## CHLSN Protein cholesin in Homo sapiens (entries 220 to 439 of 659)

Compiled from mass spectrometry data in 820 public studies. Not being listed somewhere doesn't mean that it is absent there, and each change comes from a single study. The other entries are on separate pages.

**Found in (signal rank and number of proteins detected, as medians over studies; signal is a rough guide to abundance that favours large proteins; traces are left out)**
• UMRC-2 cells [no. 1500 of 2400 (1 study)]
• AC16 cells (Homo sapiens with Severe acute respiratory syndrome coronavirus 2) [no. 2000 of 4400 (1 study)]
• pancreas [no. 2200 of 5400 (4 studies, 1000 to 3300)]
• WM239A cells [no. 2600 of 7200 (1 study)]
• lung endothelial cells [no. 2800 of 8500 (1 study)]
• cholangiocytes [no. 2600 of 7500 (1 study)]
• glioblastoma cells [no. 2600 of 7200 (3 studies, 1300 to 3700)]
• HFE145 cells [no. 1500 of 2400 (1 study)]
• regulatory T cells [no. 1700 of 3100 (1 study)]
• neuroblastoma cells [no. 1900 of 3800 (1 study)]
• HCCLM3 cells [no. 2400 of 5800 (1 study)]
• AsPC-1 cells [no. 2300 of 5300 (2 studies, 2200 to 2300)]
• breast [no. 2400 of 5900 (1 study)]
• fibroblasts (Homo sapiens with Murine respirovirus) [no. 2700 of 7300 (1 study)]
• hTERT-BJ-5ta fibroblasts [no. 1500 of 2300 (1 study)]
• WaGa cells (Homo sapiens with Merkel cell polyomavirus) [no. 2000 of 4000 (1 study)]
• HT-1080 cells [no. 2500 of 6600 (4 studies, 1900 to 4800)]
• CCRF-CEM cells [no. 1900 of 3600 (1 study)]
• Kasumi-1 cells [no. 2300 of 5200 (2 studies, 1900 to 2600)]
• H226 cells [no. 1800 of 3100 (1 study)]
• BEAS-2B cells [no. 2200 of 5100 (2 studies, 1400 to 3100)]
• P12-ICHIKAWA cells [no. 1800 of 3300 (1 study)]
• bone marrow stromal stem cells [no. 1900 of 3700 (1 study)]
• pancreatic ductal adenocarcinoma xenograft (Homo sapiens with Mus musculus) [no. 1700 of 2800 (1 study)]
• A375 cells [no. 2400 of 6000 (10 studies, middle half 1900 to 2900)]
• SW1463 cells [no. 2900 of 8600 (1 study)]
• medulloblastoma [no. 2800 of 7700 (2 studies, 2300 to 3200)]
• peripheral blood mononuclear cells [no. 2500 of 6300 (2 studies, 2000 to 3000)]
• conventional CD4+ T cells [no. 1700 of 3000 (1 study)]
• MKL-1 cells (Homo sapiens with Merkel cell polyomavirus) [no. 2000 of 3900 (1 study)]
• SK-N-BE(2) cells [no. 2600 of 6600 (2 studies, 2000 to 3200)]
• liver endothelial cells [no. 2900 of 8400 (1 study)]
• C-28/I2 cells [no. 2000 of 3800 (1 study)]
• coronary artery endothelial cells [no. 2200 of 4800 (2 studies, 1600 to 2800)]
• H460 cells [no. 2200 of 4800 (2 studies, 1700 to 2700)]
• Ewing sarcoma cells [no. 2700 of 7300 (1 study)]
• EA.hy926 cells [no. 2800 of 7900 (2 studies, 2700 to 3000)]
• PLB-985 cells [no. 2500 of 5900 (1 study)]
• NCI-H2030 cells [no. 2400 of 5600 (2 studies, 2200 to 2700)]
• iPSC-derived macrophages [no. 3100 of 9100 (1 study)]
• Caki-2 cells [no. 1800 of 3300 (1 study)]
• OECM-1 cells [no. 2600 of 6700 (1 study)]
• neuroepithelial stem cells [no. 1800 of 3200 (1 study)]
• cardiac endothelial cells [no. 3000 of 8400 (1 study)]
• N/TERT-1 keratinocytes [no. 2700 of 6900 (1 study)]
• Mast97 cells [no. 3000 of 8700 (1 study)]
• microglia [no. 2800 of 7200 (1 study)]
• A2780 cells [no. 2800 of 7300 (3 studies, 2800 to 3300)]
• 1BR3-hTERT cells [no. 2800 of 7400 (1 study)]
• SUIT-2 cells [no. 1600 of 2500 (1 study)]
• MD55A3 cells [no. 2900 of 7700 (1 study)]
• NUGC cells [no. 1600 of 2200 (1 study)]
• RD cells [no. 2900 of 7700 (2 studies, 2300 to 3500)]
• bladder cancer cell lines [no. 2300 of 4900 (1 study)]
• lung tumor [no. 2500 of 5700 (2 studies, 1900 to 3000)]
• HSB-2 cells [no. 1900 of 3300 (1 study)]
• AML blasts [no. 2500 of 5800 (2 studies, 1800 to 3200)]
• KG-1 cells [no. 2600 of 6000 (1 study)]
• fibroblasts [no. 2700 of 6800 (5 studies, 2200 to 3400)]
• DU145 cells [no. 2600 of 6000 (1 study)]
• BT-20 cells [no. 3000 of 8100 (1 study)]
• thymus [no. 1800 of 3100 (1 study)]
• DKFZ-BT66 cells [no. 2500 of 5700 (1 study)]
• iPSC-derived neural cells [no. 3000 of 8300 (1 study)]
• LM3 cells [no. 2400 of 5300 (1 study)]
• trophoblast stem cells [no. 2400 of 5200 (2 studies, 1900 to 2900)]
• ES-2 cells [no. 2300 of 4800 (1 study)]
• oral squamous cell carcinoma [no. 2300 of 4600 (1 study)]
• MDA-MB-231 cells [no. 2300 of 4900 (25 studies, middle half 2000 to 2600)]
• iPSC-derived podocytes [no. 1900 of 3400 (1 study)]
• HL-60 cells [no. 2400 of 5400 (5 studies, 1100 to 3200)]
• RD cells (Homo sapiens with Enterovirus A71) [no. 1700 of 2600 (1 study)]
• A549 cells (Homo sapiens with Human adenovirus C serotype 5) [no. 2500 of 5600 (1 study)]
• AML cells [no. 2600 of 6000 (3 studies, 1000 to 2600)]
• stem cell-derived cardiomyocyte aggregates [no. 2100 of 4000 (1 study)]
• urothelial tumoroids [no. 2100 of 3800 (1 study)]
• tumor pericytes [no. 2500 of 5600 (1 study)]
• HPB-ALL cells [no. 1900 of 3200 (1 study)]
• anterior lens capsule [no. 2500 of 5500 (1 study)]
• PEER cells [no. 2000 of 3400 (1 study)]
• Caco-2 cells [no. 2400 of 4900 (4 studies, 2000 to 3100)]
• BT-549 cells [no. 2400 of 4800 (3 studies, 1900 to 3600)]
• Burkitt lymphoma tumor [no. 2400 of 4900 (1 study)]
• limbal epithelial stem cells [no. 2200 of 4100 (1 study)]
• MV4-11 cells [no. 3000 of 7700 (2 studies, 2300 to 3700)]
• Ramos cells [no. 2300 of 4500 (3 studies, 1500 to 3900)]
• skin fibroblasts [no. 2500 of 5100 (4 studies, 2100 to 2700)]
• skin tumor [no. 2800 of 6500 (1 study)]
• Huh7 cells (Homo sapiens with MERS coronavirus) [no. 2900 of 6900 (1 study)]
• CD8+ T cells [no. 1800 of 2600 (1 study)]
• RPTEC/TERT1 cells [no. 2200 of 4000 (1 study)]
• Patu-T cells [no. 1800 of 2800 (1 study)]
• SK-N-SH cells (Homo sapiens with Severe acute respiratory syndrome coronavirus 2) [no. 2400 of 4600 (1 study)]
• LS1034 cells [no. 3100 of 7900 (1 study)]
• CD3+ T cells [no. 1900 of 3100 (1 study)]
• bone marrow plasma cells [no. 2200 of 3900 (1 study)]
• OV231 cells [no. 3000 of 7200 (1 study)]
• cartilage chondrocytes [no. 1900 of 3100 (1 study)]
• tonsil [no. 2500 of 5000 (1 study)]
• ACHN cells [no. 2100 of 3400 (1 study)]
• SD-1 cells [no. 2700 of 5700 (1 study)]
• neural stem cell spheroids [no. 1800 of 2600 (1 study)]
• Huh7 cells (Homo sapiens with SARS coronavirus) [no. 2800 of 6500 (1 study)]
• N/TERT keratinocytes [no. 2400 of 4700 (1 study)]
• HFF-1 cells [no. 2600 of 5400 (3 studies, 1600 to 3000)]
• myotubes [no. 2500 of 4800 (1 study)]
• trophectoderm stem cells [no. 2000 of 3000 (1 study)]
• iPSC-derived astrocytes (Homo sapiens with JC polyomavirus) [no. 3100 of 7600 (1 study)]
• lung microvascular endothelial cells [no. 2400 of 4600 (1 study)]
• KG-1a cells [no. 2800 of 6000 (1 study)]
• cultured cancer cells [no. 3300 of 8300 (1 study)]
• MM.1S cells [no. 2600 of 5400 (7 studies, 1800 to 4300)]
• NCI-H23 cells [no. 2700 of 5400 (2 studies, 1600 to 3700)]
• hematopoietic stem cells [no. 2100 of 3500 (1 study)]
• OE19 cells [no. 2000 of 3200 (1 study)]
• Ewing sarcoma xenograft tumors (Homo sapiens with Mus musculus) [no. 2700 of 5600 (1 study)]
• podocytes [no. 1900 of 2900 (1 study)]
• K029A cells [no. 3000 of 6600 (1 study)]
• Caco-2 cells (Homo sapiens with Severe acute respiratory syndrome coronavirus 2) [no. 2600 of 5100 (4 studies, 1900 to 3300)]
• cortical organoids [no. 2500 of 4900 (4 studies, 2100 to 3400)]
• memory T cells [no. 2700 of 5500 (1 study)]
• THP-1 cells [no. 2900 of 6200 (4 studies, 2300 to 3800)]
• astrocytes [no. 2100 of 3200 (2 studies, 1500 to 2600)]
• SK-N-SH cells [no. 2100 of 3300 (1 study)]
• GSC456 glioblastoma stem cells [no. 3100 of 7000 (1 study)]
• 92-1 cells [no. 2000 of 2900 (1 study)]
• pancreatic stellate cells [no. 2400 of 4200 (1 study)]
• RPMI-8226 cells [no. 2900 of 6200 (2 studies)]
• LN-229 cells [no. 2000 of 2900 (1 study)]
• LP-1 cells [no. 3300 of 8100 (1 study)]
• T-ALL cells [no. 3200 of 7500 (1 study)]
• Caki-1 cells [no. 2100 of 3400 (1 study)]
• CD34+ hematopoietic stem/progenitor cells [no. 3100 of 7000 (1 study)]
• MelJuSo cells [no. 3000 of 6700 (1 study)]
• U937 cells [no. 2800 of 5800 (5 studies, 1900 to 3700)]
• AGS cells [no. 2700 of 5300 (3 studies, 2600 to 2900)]
• MOLT-16 cells [no. 2100 of 3400 (1 study)]
• BeWo b30 cells [no. 2400 of 4000 (1 study)]
• HFFF-TERT fibroblasts (Homo sapiens with Human betaherpesvirus 5) [no. 3300 of 7800 (1 study)]
• Expi293F cells [no. 2200 of 3400 (1 study)]
• imBMEP-A cells [no. 2200 of 3500 (1 study)]
• A673 cells [no. 2900 of 5900 (2 studies, 1700 to 4000)]
• fibroblasts (Homo sapiens with Human betaherpesvirus 5) [no. 3100 of 6900 (1 study)]
• blood outgrowth endothelial cells [no. 3400 of 8300 (1 study)]
• brainstem organoids [no. 2000 of 3000 (1 study)]
• breast tumor [no. 2600 of 4700 (4 studies, 1300 to 3700)]
• SK-HEP-1 cells [no. 2300 of 3600 (1 study)]
• urothelial tumor cells [no. 2300 of 3700 (1 study)]
• BT40 cells [no. 2600 of 4600 (1 study)]
• SaOS-2 cells [no. 2800 of 5400 (2 studies, 1800 to 3700)]
• BJ-5ta cells [no. 3000 of 6400 (1 study)]
• peripheral blood AML blasts [no. 2800 of 5500 (1 study)]
• Hep3B2.1-7 cells [no. 3100 of 6600 (1 study)]
• exocrine pancreas [no. 2900 of 5800 (2 studies, 1800 to 4000)]
• RPE1 cells [no. 2700 of 5100 (2 studies, 1900 to 3500)]
• peripheral blood leukemia cells [no. 2900 of 5600 (3 studies, 2800 to 3000)]
• RERF-LC-KJ cells [no. 2200 of 3300 (1 study)]
• SK-N-SH cells (Homo sapiens with West Nile virus) [no. 2200 of 3200 (1 study)]
• colon cancer cells [no. 3000 of 6100 (1 study)]
• HFFF-TERT fibroblasts [no. 3200 of 6900 (2 studies, 2600 to 3800)]
• SK-N-SH cells (Homo sapiens with Japanese encephalitis virus) [no. 2200 of 3200 (1 study)]
• KARPAS-45 cells [no. 2200 of 3400 (1 study)]
• H4 neuroglioma cells [no. 2300 of 3500 (1 study)]
• low-grade serous ovarian cancer cells [no. 2200 of 3400 (1 study)]
• NIH:OVCAR-3 cells [no. 2700 of 4900 (1 study)]
• HFFF-TERT fibroblasts (Homo sapiens with Vaccinia virus) [no. 3300 of 6900 (2 studies, 2700 to 3800)]
• differentiated neurons [no. 2200 of 3200 (1 study)]
• KMS-34 cells [no. 2700 of 4700 (1 study)]
• intracellular in epithelial cells (Pseudomonas aeruginosa with Homo sapiens) [no. 2600 of 4200 (1 study)]
• UT-7 cells [no. 3000 of 5900 (1 study)]
• iPSC-derived neuronal cells [no. 3500 of 7600 (1 study)]
• induced neurons [no. 3500 of 7600 (3 studies, 2700 to 4600)]
• naive T cells [no. 2900 of 5400 (1 study)]
• rectal cancer [no. 2500 of 4000 (1 study)]
• SCC13 cells [no. 2600 of 4400 (1 study)]
• HCT116 cells [no. 3000 of 5900 (10 studies, middle half 2900 to 3800)]
• embryoid bodies [no. 3400 of 7200 (1 study)]
• pericytes (Homo sapiens with Human immunodeficiency virus 1 with Severe acute respiratory syndrome coronavirus 2) [no. 3200 of 6500 (1 study)]
• MCF7 and T47D cells [no. 3400 of 7400 (1 study)]
• pericytes (Homo sapiens with Severe acute respiratory syndrome coronavirus 2) [no. 3200 of 6500 (1 study)]
• SK-OV-3 cells [no. 2800 of 4900 (2 studies)]
• adrenal gland [no. 3300 of 6900 (2 studies, 2500 to 4100)]
• iPSC-derived midbrain dopaminergic neurons [no. 3300 of 6800 (2 studies, 2700 to 4000)]
• MOLT-4 cells [no. 3200 of 6100 (1 study)]
• colon mucosa [no. 2800 of 4900 (1 study)]
• placenta barrier model [no. 3400 of 7000 (1 study)]
• UM-UC-3 cells [no. 2900 of 5200 (1 study)]
• fibroblasts (Homo sapiens with human cytomegalovirus) [no. 3300 of 6600 (1 study)]
• SKM-1 cells [no. 3200 of 6000 (1 study)]
• articular chondrocytes [no. 3500 of 7200 (1 study)]
• VCaP cells [no. 3300 of 6300 (2 studies, 2900 to 3600)]
• MFM223 and MDA-MB-231 cells [no. 3400 of 6900 (1 study)]
• ARPE-19 cells [no. 3700 of 8300 (1 study)]
• HCT-15 cells [no. 3200 of 5900 (2 studies, 2300 to 4000)]
• transplanted colon organoids [no. 2800 of 4700 (1 study)]
• SIG-M5 cells [no. 3200 of 5800 (1 study)]
• HFFF2 cells [no. 3400 of 6700 (1 study)]
• SNU-C5 cells [no. 3700 of 8000 (1 study)]
• colon [no. 3100 of 5600 (2 studies, 2900 to 3300)]
• PL-21 cells [no. 3100 of 5700 (1 study)]
• OCI-AML2 cells [no. 3000 of 5200 (2 studies, 2900 to 3100)]
• RCC4 cells [no. 3300 of 6300 (1 study)]
• MUTZ-3 cells [no. 2700 of 4200 (1 study)]
• K562 cells [no. 3500 of 6900 (12 studies, middle half 2100 to 3800)]
• HK-2 cells (Homo sapiens with Severe acute respiratory syndrome coronavirus 2) [no. 2700 of 4300 (1 study)]
• SiHa cells (Homo sapiens with Human papillomavirus type 16) [no. 2600 of 3900 (1 study)]
• cancer cell lines [no. 3500 of 6900 (2 studies, 3300 to 3700)]
• naive pluripotent stem cells [no. 2800 of 4300 (1 study)]
• iPSC-derived astrocytes [no. 3500 of 6900 (2 studies, 2300 to 4700)]
• OCI-AML5 cells [no. 3200 of 5900 (1 study)]
• CD4+ CAR-T cells [no. 3000 of 5100 (1 study)]
• granulosa cells [no. 3200 of 5700 (1 study)]
• ME-1 cells [no. 3200 of 5800 (1 study)]
• HPNE cells [no. 3000 of 4900 (1 study)]
• melanoma [no. 3600 of 7300 (3 studies, 2800 to 4600)]
• SNU-C5 cells (Homo sapiens with Escherichia coli) [no. 4100 of 9100 (1 study)]
• intermediate monocytes [no. 2700 of 4100 (1 study)]
• EGI-1 cells [no. 3200 of 5800 (1 study)]
• colorectal cancer organoids [no. 3400 of 6300 (2 studies, 2600 to 4200)]
• dermal lymphatic endothelial cells [no. 2900 of 4600 (1 study)]